**Cricetulus griseus I79_019626 – Liver carboxylesterase 4**

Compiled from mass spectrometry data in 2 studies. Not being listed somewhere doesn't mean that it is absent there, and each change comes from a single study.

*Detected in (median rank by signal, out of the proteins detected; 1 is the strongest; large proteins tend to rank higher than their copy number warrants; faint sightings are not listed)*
• CHO-K1GS cells: no. 1000 of 4700 (1 study)

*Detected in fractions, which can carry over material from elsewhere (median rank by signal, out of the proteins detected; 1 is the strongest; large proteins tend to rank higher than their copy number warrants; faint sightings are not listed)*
• CHO cells, subcellular fractions pooled: no. 1200 of 4600 (1 study)

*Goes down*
• stationary phase (168 h) vs exponential growth phase (96 h) [non-antibody-producing CHO-K1GS cells grown in shake-flask culture]: 1.6× (n=4)